## K Homology domain-containing protein (LOC100813135) in Glycine max

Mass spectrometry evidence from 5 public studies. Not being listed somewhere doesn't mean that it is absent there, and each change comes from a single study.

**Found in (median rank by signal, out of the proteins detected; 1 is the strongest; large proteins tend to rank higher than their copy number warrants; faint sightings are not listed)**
- alternative protein food	#1600 of 4300 (1 study)
- radicle	#1600 of 3100 (1 study)
- root	#2400 of 5500 (1 study)
- leaf	#2900 of 7200 (1 study)
- seed	#2100 of 3500 (1 study)